Pnma8b (PNMA family member 8B), Rattus norvegicus

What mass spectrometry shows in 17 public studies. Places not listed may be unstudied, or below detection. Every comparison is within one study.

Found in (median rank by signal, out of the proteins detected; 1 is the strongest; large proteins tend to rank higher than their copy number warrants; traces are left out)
INS-1E cells; no. 970 of 6300 (2 studies, 920 to 1000)
neurointermediate lobe of pituitary; no. 1500 of 7000 (1 study)
INS-1 cells; no. 1600 of 5000 (1 study)
hippocampus; no. 2300 of 5200 (6 studies, 2000 to 3800)
cerebellum molecular layer; no. 2600 of 5100 (1 study)
frontal cortex; no. 3000 of 6700 (1 study)
medial prefrontal cortex; no. 2500 of 4500 (1 study)
brain; no. 2900 of 5700 (2 studies, 1900 to 3900)
medial amygdala; no. 2800 of 4500 (1 study)
cerebellar white matter; no. 3200 of 4900 (1 study)
nucleus accumbens; no. 3900 of 5900 (2 studies, 2700 to 5100)

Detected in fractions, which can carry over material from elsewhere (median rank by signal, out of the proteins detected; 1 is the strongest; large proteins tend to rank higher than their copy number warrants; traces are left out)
INS-1E cells, membranes; no. 720 of 9300 (1 study)
INS-1E cells, nucleus; no. 820 of 9300 (1 study)
INS-1E cells, cytoplasm; no. 860 of 6800 (1 study)

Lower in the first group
spinal cord of adult Sprague-Dawley rats | cryoapplication spinal cord injury site vs intact (15 h) | 2.2x (n=2)

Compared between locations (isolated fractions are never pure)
Rattus norvegicus INS-1E cells | nucleus vs total lysate | 1.7x higher (n=3)